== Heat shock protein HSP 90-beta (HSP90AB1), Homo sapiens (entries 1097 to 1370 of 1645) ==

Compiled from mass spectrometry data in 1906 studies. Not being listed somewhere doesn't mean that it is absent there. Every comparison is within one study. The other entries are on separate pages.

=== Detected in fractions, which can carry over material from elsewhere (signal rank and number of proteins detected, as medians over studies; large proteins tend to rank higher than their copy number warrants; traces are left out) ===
  NCI-H2081 cells, culture medium — #28 of 1400 (1 study)
  RPE1 cells, DNA-protein cross-links — #35 of 2200 (1 study)
  nasal epithelial cells, mucus — #48 of 4000 (1 study)
  colorectal cancer cell lines, culture medium — #49 of 4100 (1 study)
  MCF-7 cells, extracellular vesicles — #35 of 2000 (4 studies, 16 to 120)
  KBM-7 cells, chromatin — #45 of 3200 (1 study)
  HEK293T cells, polyG inclusions — #18 of 520 (1 study)
  16HBE14o- cells, extracellular vesicles — #23 of 830 (1 study)
  breast cancer cell lines, culture medium — #31 of 1500 (1 study)
  SK-N-AS cells, plasma membrane — #54 of 4400 (1 study)
  HAP1 cells, mitochondria — #43 of 2700 (1 study)
  HEK293 cells, soluble fraction — #54 of 4300 (1 study)
  iPSC-derived astrocytes, extracellular vesicles (Homo sapiens with JC polyomavirus) — #50 of 3600 (1 study)
  intestinal organoids, culture medium — #8 of 92 (1 study)
  BEAS-2B cells, nucleus — #50 of 3600 (1 study)
  BJ fibroblasts, protein aggregates — #34 of 1500 (1 study)
  fetal cortex cerebroids, cellular CHAPS-soluble fraction — #46 of 2700 (1 study)
  HIPEC cells, extracellular vesicles — #42 of 2200 (1 study)
  umbilical vein endothelial cells, mitochondria (Homo sapiens with Acinetobacter baumannii) — #45 of 2600 (1 study)
  iPSC-derived astrocytes, culture medium — #50 of 3100 (1 study)
  T cells, extracellular vesicles — #21 of 560 (1 study)
  HepG2 cells, culture medium — #30 of 1100 (1 study)
  iPSC-derived astrocytes, extracellular vesicles — #54 of 3600 (1 study)
  A549 cells, cytosol — #13 of 210 (1 study)
  MDA-MB-231 cells, cell surface — #19 of 450 (1 study)
  spinal microtissues, culture medium — #26 of 830 (1 study)
  A3.01 cells, extracellular vesicles — #25 of 770 (1 study)
  U2OS cells, mitochondrial membranes — #55 of 3600 (1 study)
  bronchial epithelial cells, mucus — #58 of 4000 (1 study)
  KOPN-8 cells, cell surface — #44 of 2100 (1 study)
  SW1573 cells, culture medium — #30 of 970 (1 study)
  neuroblastoma xenograft, plasma membrane — #63 of 4300 (1 study)
  BxPC-3 cells, extracellular vesicles (Homo sapiens with Rattus norvegicus) — #30 of 960 (1 study)
  parietal cortex, extracellular matrix — #24 of 590 (1 study)
  cerebrospinal fluid, extracellular vesicles — #22 of 470 (1 study)
  EBV B lymphoblastoid cells, cell surface — #55 of 2700 (1 study)
  H1975 cells, culture medium — #37 of 1200 (1 study)
  iPSC-derived motor neurons, synaptosomes — #62 of 3300 (1 study)
  A549 cells, late endosomes (Homo sapiens with Influenza A virus) — #92 of 7200 (1 study)
  neuroblastoma tumoroids, culture medium — #38 of 1200 (1 study)
  SUP-B15 cells, cell surface — #53 of 2300 (1 study)
  HEK293 cells, culture medium — #55 of 2500 (1 study)
  MDA-MB-231 cells, extracellular vesicles — #38 of 1200 (9 studies, middle half 26 to 45)
  DOK cells, migrasomes — #53 of 2300 (1 study)
  frontal cortex, extracellular matrix — #34 of 900 (1 study)
  MDA-MB-231 cells, exosomes — #27 of 530 (1 study)
  PANC-1 cells, culture medium — #47 of 1600 (3 studies, 24 to 160)
  U937-derived macrophages, culture medium — #16 of 180 (1 study)
  SH-SY5Y cells, cell surface — #58 of 2300 (1 study)
  HCA2 fibroblasts, cytosol — #21 of 300 (1 study)
  THP-1 cells, culture medium — #54 of 2000 (1 study)
  seminal plasma, extracellular vesicles — #58 of 2200 (1 study)
  fetal cortex cerebroids, insoluble extracellular matrix fraction — #63 of 2500 (1 study)
  lung adenocarcinoma cell lines, membranes — #59 of 2200 (1 study)
  T98G cells, culture medium — #27 of 450 (1 study)
  natural killer cells, extracellular vesicles — #34 of 700 (1 study)
  KU812 cells, RNA-binding proteome — #48 of 1400 (1 study)
  prefrontal cortex, large extracellular vesicles — #42 of 1100 (1 study)
  HCC4011 cells, culture medium — #38 of 850 (1 study)
  RS4;11 cells, cell surface — #67 of 2600 (1 study)
  subventricular zone, extracellular matrix — #35 of 700 (1 study)
  SEM cells, cell surface — #65 of 2400 (1 study)
  dental pulp stem cells, culture medium — #64 of 2300 (1 study)
  BxPC-3 cells, culture medium — #68 of 2600 (1 study)
  Huh7 cells, culture medium — #51 of 1400 (1 study)
  PLB-985 cells, extracellular vesicles — #53 of 1500 (1 study)
  cancer-associated fibroblasts, culture medium — #88 of 4100 (1 study)
  monocyte-derived macrophages, culture medium — #43 of 930 (1 study)
  keratinocytes, integrin adhesion complexes — #54 of 1500 (1 study)
  T47D cells, mitochondria — #65 of 2100 (1 study)
  brain, sarkosyl-insoluble fraction — #72 of 2500 (1 study)
  THP-1 macrophages, culture medium — #45 of 970 (3 studies, 12 to 130)
  regulatory T cells, extracellular vesicles — #42 of 840 (1 study)
  H2228 cells, culture medium — #53 of 1300 (1 study)
  LS1034 cells, culture medium — #110 of 5700 (1 study)
  Caco-2 cells, culture medium — #65 of 2000 (1 study)
  PLB-985 cells, extracellular vesicles (Homo sapiens with Aspergillus fumigatus) — #57 of 1500 (1 study)
  WI-26 fibroblasts, culture medium — #65 of 2000 (1 study)
  HEK293T cells, extracellular vesicles — #72 of 2300 (4 studies, 16 to 85)
  iPSC-derived cardiomyocytes, culture medium — #58 of 1500 (1 study)
  CD8+ T cells, extracellular vesicles — #36 of 580 (1 study)
  K562 cells, lysosomes — #92 of 3700 (1 study)
  AGS cells, extracellular vesicles (Homo sapiens with Helicobacter pylori) — #60 of 1600 (1 study)
  fibroblasts, mitochondria-enriched membranes — #85 of 3100 (1 study)
  HPDE H6c7 cells, culture medium — #35 of 510 (1 study)
  HUVEC, extracellular vesicles (Homo sapiens with Zika virus) — #40 of 660 (1 study)
  TOM-1 cells, cell surface — #76 of 2300 (1 study)
  U2OS cells, mitochondria — #73 of 2100 (1 study)
  HCT116 cells, extracellular vesicles — #40 of 630 (1 study)
  trophectoderm stem cells, cell surface — #53 of 1000 (1 study)
  retina, extracellular vesicles — #60 of 1300 (1 study)
  K562 cells, mitochondria insoluble fraction — #87 of 2700 (1 study)
  HEp3 xenograft tumor, extracellular matrix (Homo sapiens with Mus musculus) — #23 of 180 (1 study)
  REH cells, cell surface — #81 of 2300 (1 study)
  hTERT-RPE1 cells, culture medium — #40 of 540 (1 study)
  MHCC97L cells, culture medium — #57 of 1100 (1 study)
  MT-2 cells, extracellular vesicles (Homo sapiens with human T-lymphotropic virus 1) — #41 of 570 (1 study)
  IMR-90 cells, insoluble fraction — #150 of 7300 (1 study)
  breast adipose tissue, extracellular vesicles — #82 of 2300 (1 study)
  THP-1 macrophages, lipid droplets — #69 of 1600 (1 study)
  cardiac progenitor cells, extracellular vesicles — #54 of 960 (2 studies, 50 to 59)
  appendix, lysosome-enriched fraction — #82 of 2100 (1 study)
  cerebral organoids, extracellular vesicles — #63 of 1300 (1 study)
  prefrontal cortex, extracellular matrix — #33 of 350 (1 study)
  plasma cells, cell surface — #100 of 3500 (1 study)
  AsPC-1 cells, culture medium — #65 of 1300 (1 study)
  1411H cells, culture medium — #56 of 990 (1 study)
  adipocytes, culture medium — #71 of 1600 (1 study)
  PANC-1 cells, cell surface — #69 of 1400 (1 study)
  breast, extracellular matrix — #42 of 540 (1 study)
  HEK293 cells, polysome fractions 9-10 — #99 of 2900 (1 study)
  salivary pellicle, pellicle — #39 of 450 (1 study)
  HEK293T cells, lysosomes — #99 of 2700 (1 study)
  cerebellum, extracellular matrix — #38 of 390 (1 study)
  RL95-2 cells, extracellular vesicles — #73 of 1400 (1 study)
  glomerulus, cellular fraction — #93 of 2300 (1 study)
  HEK293 cells, mitochondria — #110 of 3100 (6 studies, 50 to 400)
  MCF7 cells, membrane and organelle fraction — #85 of 1800 (1 study)
  ASC52telo cells, extracellular vesicles — #120 of 3700 (1 study)
  HEK293 cells, nucleus — #71 of 1200 (1 study)
  virions (Human betaherpesvirus 5 with Homo sapiens) — #98 of 2300 (2 studies, 44 to 150)
  H1650 cells, culture medium — #55 of 730 (1 study)
  fibroblasts, virions (human cytomegalovirus with Homo sapiens) — #41 of 400 (1 study)
  HCT116 cells, nucleus — #110 of 3100 (4 studies, 8 to 300)
  aortic valve, extracellular vesicles — #62 of 900 (1 study)
  substantia nigra pars compacta, neuromelanin granules — #72 of 1200 (1 study)
  SK-MEL-147 cells, extracellular vesicles — #47 of 500 (1 study)
  cerebral cortex, synaptoneurosomes — #160 of 5400 (1 study)
  HaCaT cells, culture medium — #74 of 1200 (2 studies, 41 to 110)
  cerebral cortex, insoluble fraction — #74 of 1200 (1 study)
  glioblastoma cells, mitochondria-associated membranes — #190 of 7500 (1 study)
  amniotic epithelial cells, culture medium — #65 of 890 (1 study)
  AGS cells, extracellular vesicles — #84 of 1400 (1 study)
  Jurkat cells, nucleus — #97 of 1900 (1 study)
  HEK293F cells, nucleus — #160 of 5100 (1 study)
  brain tumor, extracellular matrix — #42 of 340 (1 study)
  culture medium, virions (Mason-Pfizer monkey virus with Homo sapiens) — #27 of 140 (1 study)
  bronchoalveolar lavage fluid, depleted of abundant proteins — #94 of 1700 (1 study)
  PANC-1 cells, extracellular vesicles — #120 of 2500 (1 study)
  H3255 cells, culture medium — #67 of 840 (1 study)
  RPE-1 cells, cell-derived extracellular matrix — #81 of 1200 (1 study)
  HEK293T cells, virus-like particles — #18 of 59 (1 study)
  MIA PaCa-2 cells, cell surface — #86 of 1300 (1 study)
  HEK293T cells, SDS-insoluble fraction — #39 of 280 (1 study)
  white matter, extracellular vesicles — #140 of 3500 (1 study)
  K562 cells, mitochondria soluble fraction — #110 of 2200 (1 study)
  mesenchymal stromal cells, extracellular vesicles — #110 of 2200 (1 study)
  ARPE-19 cells, extracellular vesicles — #99 of 1700 (1 study)
  HepaRG cells, culture medium — #62 of 640 (1 study)
  stem cells from human exfoliated deciduous teeth, culture medium — #110 of 2100 (1 study)
  pancreatic stellate cells, culture medium — #110 of 2100 (1 study)
  angular gyrus, Sarkosyl-soluble fraction — #160 of 4000 (1 study)
  CD8+ T cell blasts, extracellular vesicles — #21 of 71 (1 study)
  placental mesenchymal stromal cells, extracellular vesicles — #74 of 880 (1 study)
  Caco-2 cells, membranes — #130 of 2600 (1 study)
  glioma cells, extracellular vesicles — #79 of 980 (1 study)
  NB-19 cells, culture medium — #70 of 750 (1 study)
  dermal fibroblasts, microfibrils — #42 of 270 (1 study)
  lung, soluble fraction — #120 of 2300 (1 study)
  frontal cortex, sarkosyl-insoluble fraction — #98 of 1400 (2 studies, 93 to 100)
  breast fibroblasts, extracellular vesicles — #88 of 1100 (1 study)
  cerebral cortex, synaptosomes — #77 of 840 (1 study)
  cerebral cortex, sarkosyl-insoluble fraction — #120 of 1800 (1 study)
  MOLM-13 cells, mitochondria — #120 of 2100 (1 study)
  N/TERT keratinocytes, cell surface — #140 of 2800 (1 study)
  amniotic mesenchymal stem cells, culture medium — #85 of 970 (1 study)
  IMR-90 cells, lysosomes — #100 of 1300 (1 study)
  HBEC34-KT cells, culture medium — #100 of 1400 (1 study)
  endometrial tumor, extracellular vesicles — #87 of 900 (1 study)
  HCC4006 cells, culture medium — #85 of 850 (1 study)
  MDA-MB-231 cells, perchloric acid-soluble fraction — #68 of 540 (1 study)
  HL-60 cells, nucleus — #110 of 1300 (1 study)
  blood vessel organoids, secretome — #66 of 510 (1 study)
  MCF10A cells, extracellular vesicles — #84 of 820 (4 studies, 37 to 130)
  hippocampus, extracellular matrix — #66 of 500 (1 study)
  MCF-12F cells, mitochondria — #140 of 2100 (1 study)
  U251 cells, culture medium — #42 of 200 (1 study)
  HEK293 cells, extracellular vesicles — #82 of 770 (1 study)
  platelets, secretome — #130 of 1900 (1 study)
  fibroblasts, culture medium — #69 of 510 (2 studies, 40 to 98)
  middle frontal gyrus, membranes — #130 of 1700 (1 study)
  spinal cord, insoluble fraction — #81 of 690 (1 study)
  MRC-5 cells, extracellular vesicles — #92 of 860 (2 studies, 72 to 110)
  HEK293T cells, mitoribosomes — #77 of 580 (1 study)
  HEK293T cells, mitochondria — #170 of 2800 (3 studies, 140 to 500)
  cancer-associated myofibroblasts, culture medium — #100 of 1000 (1 study)
  Huh7 cells, polysomes — #110 of 1100 (1 study)
  circulating angiogenic cells, culture medium — #110 of 1100 (1 study)
  Kelly cells, culture medium — #86 of 690 (1 study)
  kidney tubulointerstitium, extracellular matrix-enriched fraction — #130 of 1500 (1 study)
  colorectal cancer organoids, culture medium — #200 of 3700 (1 study)
  brain white matter, myelin — #220 of 4600 (1 study)
  keratinocytes, culture medium — #120 of 1400 (2 studies, 120 to 130)
  prefrontal cortex, small extracellular vesicles — #78 of 510 (1 study)
  bone marrow mesenchymal stromal cells, culture medium — #120 of 1100 (2 studies, 75 to 160)
  liver, RIPA-soluble fraction — #170 of 2200 (1 study)
  vascular smooth muscle cells, extracellular matrix — #77 of 480 (1 study)
  HEK293F cells, microsomes — #210 of 3500 (1 study)
  cerebral cortex, microvessels — #280 of 6100 (1 study)
  aorta, anion exchange late peak — #150 of 1700 (1 study)
  neutrophils, cytosol — #140 of 1500 (1 study)
  HEK293 cells, polysome fractions 11-20 — #170 of 2300 (1 study)
  frontal cortex, aggregate-depleted supernatant — #140 of 1500 (1 study)
  ascites, extracellular vesicles — #150 of 1600 (2 studies, 64 to 230)
  H1299 cells, extracellular vesicles — #94 of 640 (1 study)
  N/TERT keratinocytes, culture medium — #100 of 740 (1 study)
  adipocytes, mitochondria — #170 of 2000 (1 study)
  HCT116 cells, mitochondria — #160 of 1900 (2 studies, 46 to 280)
  lung fibroblasts, extracellular matrix — #110 of 850 (1 study)
  retinal pigment epithelium, mitochondria-enriched fraction — #250 of 4100 (1 study)
  SW480 cells, culture medium — #280 of 5100 (1 study)
  frontal cortex, high-speed pellet — #130 of 1100 (1 study)
  HPDE6-C7 cells, cell-derived extracellular matrix — #93 of 570 (1 study)
  PC-3 cells, membranes — #270 of 4600 (1 study)
  mesenchymal progenitors, culture medium — #55 of 190 (1 study)
  LN-308 cells, culture medium — #130 of 1100 (1 study)
  U2OS cells, microtubule-enriched residue — #220 of 2800 (1 study)
  UL3 cells, acid-soluble proteins — #75 of 340 (1 study)
  myeloma plasma cells, cell surface — #180 of 2000 (1 study)
  podocytes, integrin adhesion complexes — #74 of 320 (1 study)
  K562 cells, mitochondria — #240 of 3100 (1 study)
  skin, cellular extract — #160 of 1500 (1 study)
  foreskin fibroblasts, nucleus — #280 of 4500 (1 study)
  PNT2 cells, membranes — #230 of 3000 (1 study)
  glomerulus, extracellular matrix-enriched fraction — #140 of 1100 (1 study)
  Capan-2 cells, culture medium — #100 of 560 (1 study)
  fibroblasts, nucleus (Homo sapiens with Murine respirovirus) — #360 of 6600 (1 study)
  fibroblasts, nucleus — #360 of 6600 (1 study)
  placenta, culture medium — #88 of 360 (1 study)
  fibroblasts, organelles (Homo sapiens with Murine respirovirus) — #390 of 6700 (1 study)
  HEK293F cells, sucrose cushion pellet — #210 of 2000 (1 study)
  blood plasma, extracellular vesicles — #150 of 930 (5 studies, 74 to 180)
  HF-TERT fibroblasts, cell surface (Homo sapiens with human cytomegalovirus) — #200 of 1700 (1 study)
  fibroblasts, ribosomes — #95 of 380 (1 study)
  activated naive B cells, organelles — #110 of 470 (1 study)
  bone marrow mesenchymal stem cells, culture medium — #140 of 760 (2 studies, 80 to 190)
  aorta, heparin cation exchange peak — #210 of 1900 (1 study)
  amniotic fluid, extracellular vesicles — #290 of 3400 (3 studies, 220 to 510)
  substantia nigra, synaptosomes — #160 of 1100 (1 study)
  IMR-90 cells, soluble fraction — #420 of 7100 (1 study)
  urine, extracellular vesicles — #200 of 1500 (7 studies, 160 to 700)
  RPE-1 cells, culture medium — #100 of 410 (1 study)
  dermis, salt-extractable matrix — #130 of 640 (1 study)
  carotid atherosclerotic plaque, extracellular vesicles — #160 of 980 (2 studies, 85 to 240)
  bone marrow, extracellular vesicles — #160 of 950 (1 study)
  HaCaT cells, cell surface — #180 of 1100 (1 study)
  adipose-derived mesenchymal stromal cells, culture medium — #160 of 880 (3 studies, 62 to 230)
  cingulate gyrus, sarkosyl-insoluble fraction — #180 of 1100 (1 study)
  aorta, whole extract — #240 of 2000 (1 study)
  liver, mitochondria — #120 of 480 (1 study)
  fibroblasts, organelles — #450 of 6700 (1 study)
  Expi293F cells, ribosomes — #110 of 410 (1 study)
  primary hepatocytes, culture medium — #170 of 870 (1 study)
  mesenchymal stem cells, culture medium — #180 of 950 (1 study)
  iPSC-derived cardiac fibroblast matrix, decellularized extracellular matrix — #460 of 5700 (1 study)
  liver, RIPA-insoluble fraction — #240 of 1600 (1 study)
  retina, RIPA buffer extract — #420 of 4600 (1 study)
  HEK293 cells, chromatin — #420 of 4500 (1 study)
  kidney machine perfusate, depleted of abundant proteins — #150 of 600 (1 study)
  brain, total lysate — #210 of 1100 (1 study)
  placenta, extracellular matrix — #210 of 1100 (1 study)
  HCT116 cells, nucleoli — #200 of 970 (1 study)
  HEK293 cells, Sarkosyl-soluble fraction — #370 of 3300 (1 study)
  CD138+ myeloma plasma cells, cell surface — #150 of 510 (1 study)
  pancreatic stellate cells, cell surface — #280 of 1800 (1 study)
  omentum, extracellular matrix — #180 of 730 (1 study)
  gastric mucus, mucus — #210 of 970 (1 study)
  hippocampus, extracellular vesicles — #200 of 870 (1 study)
  red blood cells, membranes — #190 of 770 (2 studies, 110 to 270)
  SK-BR-3 cells, membranes — #340 of 2500 (1 study)
  HepG2 cells, mitochondria — #290 of 1700 (1 study)
  dermal fibroblasts, extracellular matrix — #260 of 1400 (1 study)
  blood serum, depleted of abundant proteins — #250 of 1200 (1 study)
  liver, S9 fraction — #210 of 850 (1 study)